== Aucubin ==

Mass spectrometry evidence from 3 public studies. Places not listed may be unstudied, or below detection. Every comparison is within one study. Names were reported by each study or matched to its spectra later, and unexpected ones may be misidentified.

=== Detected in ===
• larva (Duponchelia fovealis with Beauveria bassiana) — 1 study
• fruit (Eriobotrya japonica) — 1 study
• fruit (Prunus armeniaca) — 1 study

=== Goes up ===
• white-fleshed vs orange-fleshed cultivars [fruit flesh of loquat cultivars]: 2x (n=7)